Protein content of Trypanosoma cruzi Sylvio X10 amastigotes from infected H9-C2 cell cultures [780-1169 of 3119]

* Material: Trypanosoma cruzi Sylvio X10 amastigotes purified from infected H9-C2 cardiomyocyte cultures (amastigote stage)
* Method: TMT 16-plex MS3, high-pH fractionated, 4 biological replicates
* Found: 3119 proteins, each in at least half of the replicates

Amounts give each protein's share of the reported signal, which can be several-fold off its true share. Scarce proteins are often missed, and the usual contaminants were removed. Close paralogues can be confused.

* ECC02_004772 NUP-1 protein  0.031%
* TCDM_06816 Nucleoporin  0.031%
* C3747_234g49 Trypanosoma Tc-38 (p38) protein domain-containing protein  0.031%
* TCDM_14309 Small ubiquitin protein  0.031%
* TCDM_06646 RRM domain-containing protein  0.031%
* C4B63_2g50 Putative RNA-binding protein  0.031%
* C3747_40g154 Proteasome subunit beta  0.031%
* Tc00.1047053507811.30 ATP-dependent RNA helicase  0.031%
* C4B63_49g64 Intraflagellar transport protein-like protein  0.03%
* TCDM_00642 methylcrotonoyl-CoA carboxylase  0.03%
* TCDM_00263 Uncharacterized protein  0.03%
* C4B63_78g44 Putative proteasome regulatory non-ATPase subunit  0.03%
* Q6Y633 Obg-like ATPase 1  0.03%
* TCDM_00294 Peptidyl-prolyl cis-trans isomerase  0.03%
* C4B63_304g13 Putative nucleosome assembly protein  0.03%
* MOQ_000828 Retrotransposon hot spot (RHS) protein, putative  0.03%
* C4B63_31g60 AP-3 complex subunit delta  0.03%
* C3747_89g850c Small nuclear ribonucleoprotein E  0.03%
* C4B63_7g444 Putative retrotransposon hot spot (RHS) protein  0.03%
* C4B63_13g240 Uncharacterized protein  0.03%
* C4B63_52g93 Putative trans-sialidase  0.03%
* TCDM_08112 Protein transport protein Sec24C  0.03%
* TCDM_04674 Vacuolar protein sorting-associated protein 35  0.03%
* C4B63_40g91 2-methoxy-6-polyprenyl-1,4-benzoquinol methylase, mitochondrial  0.03%
* C4B63_61g20 Putative vesicle transport v-SNARE protein  0.03%
* C4B63_18g278 Putative RNA-binding protein  0.03%
* C4B63_32g268 Putative lysophospholipase  0.03%
* C3747_14g197 START domain-containing protein  0.03%
* TCDM_05590 Hypoxanthine-guanine phosphoribosyltransferase  0.03%
* C4B63_42g248 Alkylglycerone-phosphate synthase  0.03%
* TCDM_08797 Uncharacterized protein  0.03%
* Tc00.1047053508989.110 Uncharacterized protein  0.03%
* TCDM_00902 Clathrin coat assembly protein  0.03%
* C3747_29g225 AP-1 complex subunit gamma  0.03%
* C4B63_10g436 Band 7 domain-containing protein  0.029%
* TCDM_04541 Serine-threonine kinase receptor-associated protein  0.029%
* C4B63_84g160c Putative paraflagellar rod component  0.029%
* TCDM_00817 Uncharacterized protein  0.029%
* Tc00.1047053511867.190 Tubulin gamma chain  0.029%
* C3747_55g148 Proteasome regulatory non-ATPase subunit  0.029%
* Tc00.1047053508465.120 Syntaxin, putative  0.029%
* C4B63_47g55 Putative eukaryotic translation initiation factor 5  0.029%
* C4B63_14g155 Paraflagellar rod component  0.029%
* C4B63_10g515 Intraflagellar transport protein 27  0.029%
* TCDM_01548 Aminopeptidase  0.029%
* C4B63_20g19 Uncharacterized protein  0.029%
* TCDM_04186 2-oxoisovalerate dehydrogenase subunit alpha  0.029%
* C3747_2g113 Uncharacterized protein  0.029%
* TCDM_02249 Golgi SNARE protein  0.029%
* TCDM_00461 Intraflagellar transport protein 140  0.029%
* C4B63_30g193 Damage-control phosphatase ARMT1-like metal-binding domain-containing protein  0.029%
* Tc00.1047053509339.10 Uncharacterized protein  0.029%
* TCDM_03640 CBS domain-containing protein  0.029%
* Tc00.1047053506247.310 Cytochrome b5 heme-binding domain-containing protein  0.029%
* C3747_243g33 Putative cytochrome c oxidase subunit VI  0.029%
* Tc00.1047053509789.50 Rab-like GTPase activating protein, putative  0.029%
* TCDM_02119 Homoserine kinase  0.029%
* TCDM_09575 Trichohyalin  0.029%
* C3747_106g25 Putative eukaryotic translation initiation factor 1A  0.029%
* C4B63_21g106 FLA1-binding protein  0.029%
* C4B63_26g280 Trans-sialidase  0.029%
* C4B63_9g272 Putative NUP-1 protein  0.028%
* TCDM_01139 Dynein heavy chain  0.028%
* G0Z1N6 Nucleoplasmin-like domain-containing protein  0.028%
* TCDM_04149 Protein dpy-30  0.028%
* C4B63_4g350 Putative glycogen synthase kinase 3  0.028%
* C4B63_28g54 Dynein intermediate chain 1, axonemal  0.028%
* TCDM_02008 ABC transporter  0.028%
* C4B63_42g78 Succinate dehydrogenase subunit  0.028%
* ECC02_002029 Trypanosoma Tc-38 (p38) protein domain-containing protein  0.028%
* TCDM_01530 LRRK2 ARM repeat domain-containing protein  0.028%
* C4B63_27g211 Uncharacterized protein  0.028%
* C4B63_7g404 Putative Cytoplasmic dynein 2 heavy chain (DYNC2H1)  0.028%
* C4B63_28g91 Kinesin-like protein  0.028%
* C3747_271g49 Putative heat shock protein DNAJ  0.028%
* TCDM_08491 aspartate--tRNA ligase  0.028%
* C3747_14g96 Uncharacterized protein  0.028%
* C4B63_86g56 Putative glyceraldehyde-3-phosphate dehydrogenase  0.028%
* C4B63_52g161 tyrosine--tRNA ligase  0.028%
* TCDM_01618 Trans-sialidase  0.028%
* C3747_73g12 Putative DnaJ chaperone protein  0.028%
* C4B63_112g19 Putative proteasome beta 3 subunit  0.028%
* TCDM_08178 Lysine--tRNA ligase  0.028%
* C4B63_54g29 Small ribosomal subunit protein eS1  0.028%
* Tc00.1047053509671.80 60S ribosomal protein L5, putative  0.028%
* C4B63_41g208 Serine/threonine-protein phosphatase  0.027%
* C3747_89g134 Putative mitochondrial oligo U binding protein TBRGG1  0.027%
* C4B63_2g211 Flagellum attachment zone protein 4  0.027%
* C4B63_163g28 Guanine nucleotide-binding protein subunit beta-like protein  0.027%
* Tc00.1047053508277.140 phosphomevalonate kinase  0.027%
* C4B63_8g471 J domain-containing protein  0.027%
* TCDM_04570 Serine/threonine-protein phosphatase  0.027%
* C3747_32g246c Uncharacterized protein  0.027%
* TCDM_06584 Developmentally regulated GTP-binding protein  0.027%
* C3747_257g6 Poly(A) polymerase  0.027%
* Tc00.1047053503891.100 Proteasome subunit beta  0.027%
* C4B63_212g12 ATPase ASNA1 homolog  0.027%
* C3747_54g231 Peripherally associated ATOM36  0.027%
* TCDM_09288 Microtubule-associated protein  0.027%
* TCDM_04552 Ribonucleoside-diphosphate reductase  0.027%
* TCDM_07535 Uncharacterized protein  0.027%
* C4B63_17g25 Profilin  0.027%
* TCDM_01302 Uncharacterized protein  0.027%
* C4B63_13g310 3-oxoacyl-[acyl-carrier-protein] reductase  0.027%
* C4B63_14g188 Uncharacterized protein  0.027%
* C4B63_6g572 Putative 5'-3' exoribonuclease A  0.027%
* TCDM_00444 U2 small nuclear ribonucleoprotein 40K  0.027%
* C4B63_18g1141c Paraflagellar rod component  0.027%
* C4B63_189g12 Nucleoporin  0.027%
* C4B63_6g98 RNA uridylyltransferase  0.027%
* TCDM_04579 Dynein heavy chain  0.027%, seen in 3 of 4
* C4B63_43g125 Putative centromere/microtubule binding protein cbf5  0.027%
* MOQ_003806 Ubiquinol-cytochrome c reductase subunit 7  0.027%
* C4B63_7g254 Nucleoside diphosphate kinase 3  0.027%
* C4B63_10g489 Arf-GAP domain-containing protein  0.026%
* TCDM_14024 Prefoldin subunit 2  0.026%
* C3747_258g25 Acyl carrier protein  0.026%
* C3747_55g15 Putative ras-related protein RAB5B  0.026%
* C4B63_133g41 Putative dynein heavy chain  0.026%, seen in 3 of 4
* TCDM_14492 Uncharacterized protein  0.026%
* C4B63_40g126 VHS domain-containing protein  0.026%
* C3747_28g349 Phosphoglycerate kinase  0.026%
* C4B63_4g92 19S proteasome non-atpase subunit 8  0.026%
* TCDM_08220 ER membrane protein complex subunit 2  0.026%
* C4B63_25g185 Putative ATP-dependent RNA helicase  0.026%
* TCDM_12876 Kinesin  0.026%
* TCDM_10054 Uncharacterized protein  0.026%
* TCDM_10532 Symplekin C-terminal domain-containing protein  0.026%
* TCDM_01555 UDP-N-acetylglucosamine diphosphorylase  0.026%
* TCDM_08559 Smr domain-containing protein  0.026%
* C4B63_2g214 Uncharacterized protein  0.026%
* C4B63_17g115 Putative ADP-ribosylation factor GTPase activating protein 1  0.026%
* TCDM_14519 ADP-ribosylation factor-like protein 1  0.026%
* C3747_112g146 non-specific serine/threonine protein kinase  0.026%
* TCDM_04830 Nucleoporin NSP1-like C-terminal domain-containing protein  0.026%
* C4B63_4g533 RING-type domain-containing protein  0.026%
* C4B63_13g189 Putative ubiquitin-like protein  0.026%
* TCDM_02452 ER membrane protein complex subunit 1  0.026%
* C4B63_23g72 Uncharacterized protein  0.026%
* C4B63_23g130 fumarate hydratase  0.026%
* TCDM_02875 Mitochondrial RNA binding complex 1 subunit  0.026%
* Tc00.1047053504717.10 Divalent cation tolerance protein, putative  0.026%
* TCDM_00707 Lanosterol 14-alpha-demethylase  0.026%
* Tc00.1047053506637.30 Uncharacterized protein  0.026%
* TCDM_09121 Pan3 pseudokinase domain-containing protein  0.026%
* C3747_143g655c Uncharacterized protein  0.025%
* Tc00.1047053507787.80 Paraflagellar rod component  0.025%
* C4B63_18g305 Putative ADP-ribosylation factor-like protein  0.025%
* C4B63_37g368 Proline dehydrogenase  0.025%
* TCDM_00469 Protein SEY1 homolog  0.025%
* C4B63_40g106 AP-3 complex subunit beta  0.025%
* Tc00.1047053508153.994 Cytochrome c oxidase copper chaperone, putative  0.025%
* TCDM_00928 Uncharacterized protein  0.025%
* C4B63_9g244 GMP phosphodiesterase delta subunit domain-containing protein  0.025%
* C4B63_46g19 Spindle assembly abnormal 4  0.025%
* C4B63_85g68 Putative heat shock protein 70 (Hsp70)  0.025%
* C4B63_51g174 Flagellar radial spoke protein 4/6  0.025%
* C4B63_207g3 J domain-containing protein  0.025%
* ECC02_006646 AMP-dependent synthetase/ligase domain-containing protein  0.025%
* TCDM_08331 ABC transporter  0.025%
* C4B63_18g203 Uncharacterized protein  0.025%
* TCDM_06198 Uncharacterized protein  0.025%
* C4B63_43g1065c U6 snRNA-associated Sm-like protein LSm7p  0.025%
* TCDM_00051 Ubiquinone biosynthesis O-methyltransferase, mitochondrial  0.025%
* TCDM_01484 Importin subunit alpha  0.025%
* C3747_24g308 Kinesin motor domain-containing protein  0.025%
* TCDM_03454 Cilia- and flagella-associated protein 206  0.025%
* C4B63_76g56 tRNA-binding domain-containing protein  0.025%
* C4B63_22g161 Putative calpain-like cysteine peptidase  0.025%, seen in 3 of 4
* C4B63_24g190 Importin N-terminal domain-containing protein  0.025%
* Tc00.1047053509999.90 Carnitine/choline acetyltransferase, putative  0.025%
* TCDM_00189 glycerol kinase  0.024%
* C3747_74g75 ATP-dependent protease ATPase subunit HslU2  0.024%
* C4B63_2g823 short-chain 2-methylacyl-CoA dehydrogenase  0.024%
* Tc00.1047053511727.160 RRM domain-containing protein  0.024%
* ECC02_001029 Uncharacterized protein  0.024%
* C4B63_57g113 Glutathione gamma-glutamylcysteinyltransferase  0.024%
* TCDM_04267 Generic methyltransferase  0.024%
* Tc00.1047053506957.110 SNF-7-like protein, putative  0.024%
* TCDM_09340 Kinetoplast polyadenylation/uridylation factor 1  0.024%
* C4B63_38g75 Uncharacterized protein  0.024%
* C4B63_49g685c snRNP core protein D1  0.024%
* TCDM_14108 Arf-GAP domain-containing protein  0.024%
* C4B63_72g79 Putative inositol 5-phosphatase 1  0.024%
* TCDM_02086 Calmodulin  0.024%
* C3747_150g10 200 kDa antigen p200  0.024%
* C3747_18g145 Putative enoyl-CoA hydratase, mitochondrial  0.024%
* Tc00.1047053508851.59 ATP synthase, putative  0.024%
* cha Chagasin  0.024%
* Tc00.1047053506821.100 Nudix hydrolase domain-containing protein  0.024%
* TCDM_01149 C2 domain-containing protein  0.024%
* C4B63_38g168 Adenylosuccinate lyase  0.024%
* Tc00.1047053503897.70 Uncharacterized protein  0.024%
* C3747_136g569c Uncharacterized protein  0.024%
* C3747_1g476 Putative Unc104-like kinesin  0.024%
* C3747_81g80 NLE domain-containing protein  0.024%
* C4B63_7g325 Putative ankyrin  0.024%
* ECC02_007535 Guide RNA-binding protein of 21 kDa  0.024%
* C3747_172g31 Putative 40S ribosomal protein S5  0.024%
* C4B63_32g221 Putative Glycerophosphoryl diester phosphodiesterase family  0.023%
* Tc00.1047053508257.150 Small nuclear ribonucleoprotein Sm D3  0.023%
* TCDM_09201 FHA domain-containing protein  0.023%
* Tc00.1047053506753.180 Uncharacterized protein  0.023%
* TCDM_07969 Kinesin  0.023%
* TCDM_00206 Pentacotripeptide-repeat region of PRORP domain-containing protein  0.023%
* C4B63_14g167 C2 domain-containing protein  0.023%
* P40273 Histone H1.M6.1  0.023%
* TCDM_01341 Transmembrane protein  0.023%
* TCDM_04357 Translation initiation factor  0.023%
* C3747_13g392 Putative katanin  0.023%
* C4B63_78g20 Putative nucleolar RNA-binding protein  0.023%
* C4B63_58g67 glutaryl-CoA dehydrogenase (ETF)  0.023%
* TCDM_04158 adenylate kinase  0.023%
* C3747_68g161 Amastigote surface antigen  0.023%
* C4B63_49g71 Flagellar attachment zone protein 1 conserved domain-containing protein  0.023%
* TCDM_10080 Obg-like ATPase 1  0.023%
* C4B63_354g9 Putative ribosomal P protein AGP2beta-1  0.023%
* Tc00.1047053506295.160 3-methyl-2-oxobutanoate dehydrogenase (2-methylpropanoyl-transferring)  0.023%
* C4B63_18g170 non-specific serine/threonine protein kinase  0.023%
* C4B63_4g477 RNA helicase  0.023%
* C4B63_427g1 Ribosome recycling factor domain-containing protein  0.023%
* C4B63_52g157 Serine hydroxymethyltransferase  0.023%
* C4B63_2g779 Present in the outer mitochondrial membrane proteome 7  0.023%
* MOQ_000339 Malic enzyme  0.023%
* C3747_43g94 mRNA (guanine-N(7))-methyltransferase  0.023%
* Q08661 Surface glycoprotein  0.023%
* Tc00.1047053511511.159 Zinc-finger protein, putative  0.023%
* TCDM_05804 Intergrin alpha chain protein  0.023%
* Tc00.1047053508741.140 Probable imidazolonepropionase  0.022%
* Tc00.1047053506977.60 MICOS complex subunit MIC10  0.022%
* TCDM_05902 PX domain-containing protein  0.022%
* Tc00.1047053509563.30 Dynein assembly factor with WD repeat domains 1  0.022%
* TCDM_02831 glucose-6-phosphate 1-epimerase  0.022%
* TCDM_14444 Vesicle-associated membrane protein  0.022%
* MOQ_009016 Guide RNA binding protein  0.022%
* TCDM_11146 Proteasome 26S non-ATPase subunit 9  0.022%
* Tc00.1047053507771.90 Nuclear pore complex protein  0.022%
* Tc00.1047053510525.40 Uncharacterized protein  0.022%
* Tc00.1047053504057.97 Suppressive immunomodulating factor  0.022%
* C4B63_69g57 Putative UMP-CMP kinase, mitochondrial  0.022%
* TCDM_00135 CRAL-TRIO domain-containing protein  0.022%
* C4B63_10g516 Putative syntaxin  0.022%
* C3747_1g471 Radial spoke head protein 9 homolog  0.022%
* C4B63_28g29 Uncharacterized protein  0.022%
* sca1 Calcium-transporting ATPase  0.022%
* C3747_37g232 Putative ras-related protein RAB5B  0.022%
* TCDM_08160 Poly(A)-specific ribonuclease PARN  0.022%
* Tc00.1047053511071.171 60S ribosomal protein L12, putative  0.022%
* Tc00.1047053511181.50 Mitochondrial processing peptidase, beta subunit, putative  0.022%
* C3747_200g7 Putative N-acetyltransferase complex ARD1 subunit  0.022%
* Tc00.1047053509429.100 PITH domain-containing protein  0.022%
* TCDM_13942 Dynein light chain  0.022%
* Tc00.1047053511289.59 HTH cro/C1-type domain-containing protein  0.022%
* Tc00.1047053508827.70 40S ribosomal protein S17, putative  0.022%
* Tc00.1047053511293.50 Kinesin, putative  0.022%
* C4B63_16g273 Putative cysteine proteinase  0.022%
* C4B63_56g46 RNA helicase  0.022%
* C4B63_10g451 Phosphate transporter  0.022%
* C4B63_128g56 Putative Nudix hydrolase 2  0.022%
* C4B63_14g103 AP complex subunit beta  0.022%
* Tc00.1047053510339.74 Mitochondrial carrier protein, putative  0.022%
* C3747_4g92 Prefoldin subunit 3  0.021%
* ECC02_008601 Hslvu proteolytic protein  0.021%
* TCDM_00228 galactokinase  0.021%
* TCDM_07774 UV excision repair protein RAD23  0.021%
* Tc00.1047053509877.30 Guanine nucleotide-binding protein beta subunit-like protein, putative  0.021%
* ECC02_007307 Letm1 RBD domain-containing protein  0.021%
* Tc00.1047053510101.70 Pretranslocation protein, alpha subunit, putative  0.021%
* TCDM_07178 Heterogeneous nuclear ribonucleoprotein H/F  0.021%
* C4B63_95g12 Nucleoside-diphosphate kinase  0.021%
* C3747_83g99 Putative heat shock protein DNAJ  0.021%
* TCDM_03159 Growth arrest-specific protein 8 domain-containing protein  0.021%
* TCDM_01810 Uncharacterized protein  0.021%
* TCDM_02932 NADH dehydrogenase  0.021%
* TCDM_04464 RNA guanylyltransferase  0.021%
* TCDM_02958 Membrane associated protein  0.021%
* C4B63_23g191 EF-hand domain-containing protein  0.021%
* Tc00.1047053506817.30 Ribosomal protein L27, putative  0.021%
* C4B63_69g19 Exopolyphosphatase  0.021%
* C4B63_133g39 Uncharacterized protein  0.021%
* TCDM_10151 Mitochondrial RNA binding protein  0.021%
* TCDM_09151 Uncharacterized protein  0.021%, seen in 3 of 4
* TCDM_07252 Coatomer beta subunit  0.021%
* TCDM_09229 Mak10 subunit  0.021%
* C4B63_42g223 TBC1 domain family member 23  0.021%
* C4B63_43g142 Putative mitochondrial structure specific endonuclease I (SSE-1)  0.021%
* C3747_59g54 Putative trans-sialidase, Group II  0.021%
* MOQ_000477 Uncharacterized protein  0.021%
* TCDM_02809 Ubiquitin-like domain-containing protein  0.021%
* Tc00.1047053509429.110 Proteasome subunit beta  0.021%
* Tc00.1047053511751.22 Ubiquitin-like domain-containing protein  0.021%
* C3747_137g102 Putative heat shock protein DNAJ  0.021%
* TCDM_07645 EF-hand domain-containing family member C2  0.021%, seen in 3 of 4
* C4B63_21g86 Glutamic acid rich protein  0.021%
* C4B63_81g42 Transmembrane emp24 domain-containing protein  0.021%
* C4B63_150g36 Putative membrane-bound acid phosphatase 2  0.021%
* TCDM_14502 Kinetoplast DNA-associated protein  0.02%
* C4B63_216g34 Uncharacterized protein  0.02%
* TCDM_05477 Adenylate kinase  0.02%
* C3747_344g27 Putative 60S ribosomal protein  0.02%
* Tc00.1047053507083.109 N-terminal region of Chorein, a TM vesicle-mediated sorter family protein  0.02%
* TCDM_03024 Flagellar radial spoke protein  0.02%
* C3747_109g159 PUM-HD domain-containing protein  0.02%
* ECC02_013532 Sialidase domain-containing protein  0.02%
* C4B63_163g41 Putative cysteine proteinase  0.02%
* TCDM_13787 Peptidyl-prolyl cis-trans isomerase  0.02%
* ECC02_003643 UBA domain-containing protein  0.02%
* C4B63_218g30 Uncharacterized protein  0.02%
* C3747_235g11 Putative Cytoplasmic dynein 2 heavy chain (DYNC2H1)  0.02%
* Tc00.1047053504231.20 Dymeclin  0.02%
* TCDM_00673 Uncharacterized protein  0.02%
* C4B63_9g1532c Transmembrane protein  0.02%
* TCDM_07377 Trichohyalin  0.02%
* Tc00.1047053508461.380 Calmodulin, putative  0.02%
* TCDM_00103 Retrotransposon hot spot (RHS) protein  0.02%
* C4B63_212g24 EF-hand domain-containing protein  0.02%
* TCDM_06297 Transmembrane 9 superfamily member  0.02%
* C4B63_127g35 Putative peptidase  0.02%
* TCDM_02035 Nucleoporin  0.02%
* C4B63_31g264 aspartate carbamoyltransferase  0.02%
* C4B63_13g121 Mitochondrial RNA binding complex 1 subunit  0.02%
* TCDM_02209 Conserved oligomeric Golgi complex subunit 2  0.02%
* C4B63_253g14 Uncharacterized protein  0.02%
* TCDM_03040 U-box domain protein  0.02%
* C4B63_19g30 cysteine desulfurase  0.02%
* TCDM_07828 Topoisomerase I C-terminal domain-containing protein  0.02%
* C3747_1g188 Non-canonical E2 ubiquitin-conjugating enzyme C-terminal domain-containing protein  0.02%
* C3747_234g48 Nucleoside diphosphate kinase  0.02%
* Tc00.1047053508461.310 Protein kinase A catalytic subunit isoform 1, putative  0.02%
* TCDM_02041 WD repeat-containing protein 19  0.02%
* C4B63_112g23 Putative pantothenate kinase subunit  0.02%
* TCDM_08350 Acetyl-coenzyme A synthetase  0.02%
* TCDM_01418 Intraflagellar transport complex B protein 46 C terminal-domain-containing protein  0.019%
* Tc00.1047053507667.11 GPI ethanolamine phosphate transferase 3  0.019%
* TCDM_09445 protein-serine/threonine phosphatase  0.019%
* C4B63_48g160 Putative mitochondrial RNA binding complex 1 subunit  0.019%
* C4B63_76g58 Tripartite attachment complex protein 102  0.019%
* TCDM_03151 Proliferating cell nuclear antigen  0.019%
* C3747_92g123 Alanine--tRNA ligase  0.019%
* TCDM_05787 Uncharacterized protein  0.019%
* C4B63_19g29 Vesicle-fusing ATPase  0.019%
* C4B63_42g192 N-acetyltransferase B complex (NatB) non catalytic subunit  0.019%
* C4B63_17g98 HECT-type E3 ubiquitin transferase  0.019%
* GalE UDP-glucose 4-epimerase  0.019%
* TCDM_06586 Uncharacterized protein  0.019%
* C4B63_12g313 Uncharacterized protein  0.019%
* TCDM_00376 Quinone oxidoreductase  0.019%
* C4B63_35g179 Protein tyrosine phosphatase PRL-1  0.019%
* TCDM_02059 Dynein regulatory complex subunit 3  0.019%
* TCDM_00861 Ubiquitin carboxyl-terminal hydrolase  0.019%
* C4B63_44g193 Putative mitochondrial RNA binding complex 1 subunit  0.019%
* TCDM_12557 N-acetyltransferase domain-containing protein  0.019%
* C3747_125g7 Putative flagellar protofilament ribbon protein  0.019%
* C4B63_45g228 Paraflagellar rod component  0.019%, seen in 3 of 4
* MOQ_001192 Proteasome subunit beta  0.019%
* C3747_18g194 Putative btb/poz domain containing protein  0.019%
* G0Z1J9 Flagellum-adhesion glycoprotein  0.019%
* C4B63_9g521 Uncharacterized protein  0.018%
* C4B63_42g187 Uncharacterized protein  0.018%
* C4B63_97g25 EF-hand domain-containing protein  0.018%
* TCDM_00773 RNA helicase  0.018%
* TCDM_05509 Uncharacterized protein  0.018%, seen in 3 of 4
* TCDM_06638 Fe2OG dioxygenase domain-containing protein  0.018%
* TCDM_07451 Uncharacterized protein  0.018%
* C4B63_45g230 MPN domain-containing protein  0.018%
* TCDM_10529 3,2-trans-enoyl-CoA isomerase  0.018%
* C4B63_2g92 Uncharacterized protein  0.018%
* C4B63_21g33 Small GTP-binding protein Rab7  0.018%
* C3747_1g429 HIT-type domain-containing protein  0.018%
* TCDM_14419 Histone H3 variant  0.018%
* C4B63_295g27 Putative 60S ribosomal protein L6  0.018%
* TCDM_05635 Uncharacterized protein  0.018%
* TCDM_05794 Proteasome regulatory non-ATPase subunit 7  0.018%
* ECC02_001677 Protein kinase domain-containing protein  0.018%
* C4B63_40g127 Uncharacterized protein  0.018%
* TCDM_01223 Eukaryotic translation initiation factor 3 subunit L  0.018%
* Tc00.1047053508973.50 Probable eukaryotic initiation factor 4A  0.018%
* C3747_116g35 Ribosomal protein S10p/S20  0.018%
* C4B63_23g208 Putative RNA polymerase-associated protein CTR9  0.018%
* C4B63_28g101 Signal recognition particle 54 kDa protein  0.018%
* C4B63_17g73 Protein phosphatase methylesterase 1  0.018%
* Tcc2i18.5 Putative 40S ribosomal protein S15  0.018%
* TCDM_01624 Phosphoribosylpyrophosphate synthetase  0.018%
* TCDM_09813 Trichohyalin-plectin-homology domain-containing protein  0.018%
* TCDM_05440 Protein kinase  0.018%
* TC3_47I12.8 TC3_47I12.8  0.018%
* Tc00.1047053511277.240 V-type proton ATPase subunit C  0.018%
* C4B63_144g24 Putative monothiol glutaredoxin  0.018%
* ECC02_003877 C3H1-type domain-containing protein  0.018%
* C4B63_2g437 EF-hand domain-containing protein  0.018%